**Human plasma lipids 2 hours after a borage-oil versus a control-fat test meal**

In a crossover design, the same healthy volunteers ate a test meal made either with borage oil, rich in gamma-linolenic acid (GLA, 18:3n-6), or with a control blend of corn, safflower, sunflower and olive oils. Here plasma taken 2 hours after the two meals is compared. Because both meals carried fat, the comparison isolates the effect of the oil type.

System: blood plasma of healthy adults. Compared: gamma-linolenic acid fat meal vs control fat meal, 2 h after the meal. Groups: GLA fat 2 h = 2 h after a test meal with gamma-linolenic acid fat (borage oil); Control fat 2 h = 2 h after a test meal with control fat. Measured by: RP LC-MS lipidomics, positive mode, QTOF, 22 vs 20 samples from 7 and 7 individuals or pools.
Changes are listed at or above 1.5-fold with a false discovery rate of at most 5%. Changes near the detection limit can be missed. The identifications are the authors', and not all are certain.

Of 244 compounds compared, 15 were higher and none lower in “GLA fat 2 h” than in “Control fat 2 h”.

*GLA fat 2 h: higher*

| metabolite | fold |
| --- | --- |
| TG 54:9 | 46x |
| TG 54:8 | 40x |
| TG 58:4 | 18x |
| TG 48:6 | 17x |
| TG 60:5 | 10x |
| TG 60:6 | 9.9x |
| TG 60:4 | 8.6x |
| TG 58:5 | 7.7x |
| TG 62:4 | 6.4x |
| TG 52:6 | 6.1x |
| TG 54:7 | 5.8x |
| TG 48:5 | 5.7x |
| TG 56:10 | 4.2x |
| TG 64:4 | 4.1x |
| TG 46:5 | 4x |

All 15 lipids that pass the test are triacylglycerols higher after borage oil, led by the highly unsaturated TG 54:9 and TG 54:8, which fits triacylglycerols carrying two or three GLA chains. Sum compositions alone cannot separate gamma-linolenic from alpha-linolenic acid chains. The 22 and 20 samples come from 7 people sampled on repeated test days.